OGG1 (N-glycosylase/DNA lyase), Saccharomyces cerevisiae

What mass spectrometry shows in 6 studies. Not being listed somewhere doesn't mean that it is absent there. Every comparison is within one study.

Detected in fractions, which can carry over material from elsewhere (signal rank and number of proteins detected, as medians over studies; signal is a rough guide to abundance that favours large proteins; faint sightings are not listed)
• cultured cells, chromatin | no. 1200 of 4600 (1 study)

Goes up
• 30 min recovery vs YPE growth, wild type [Saccharomyces cerevisiae cells]: 7.5× (n=3)
• 2 h recovery vs YPE growth, wild type [Saccharomyces cerevisiae cells]: 21× (n=3)
• 37 °C vs 23 °C in wild type [mitochondria isolated from Saccharomyces cerevisiae YPH499 cells]: 3.5× (n=4)

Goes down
• tunicamycin (4 h) vs untreated [wild-type Saccharomyces cerevisiae cells grown in SCD medium]: quantified only in WT untreated (n=4)
• ups1Δ vs wild type [Saccharomyces cerevisiae cells grown in synthetic complete glucose medium]: 1.7× (n=4)
• desiccated and rehydrated soluble fraction vs total lysate [clarified lysate of Saccharomyces cerevisiae BY4742 cells from log-phase culture]: 1.7× (n=3)